== Vibrio cholerae lldD – L-lactate dehydrogenase [Q9KKW6] ==

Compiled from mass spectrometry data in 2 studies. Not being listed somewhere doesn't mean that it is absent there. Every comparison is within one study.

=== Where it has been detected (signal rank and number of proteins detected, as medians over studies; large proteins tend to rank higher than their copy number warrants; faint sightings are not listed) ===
  cultured cells | rank 290 of 2200 (1 study)

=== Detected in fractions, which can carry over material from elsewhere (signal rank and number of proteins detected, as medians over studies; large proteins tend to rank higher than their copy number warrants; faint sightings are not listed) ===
  cultured cells, membranes | rank 180 of 1700 (1 study)

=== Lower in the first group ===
  Vibrio cholerae cells | rpoN knockout vs wild type | 1.4x (n=4)
  Vibrio cholerae N16961 cells | rpoN knockout vs parent strain | 1.3x (n=4)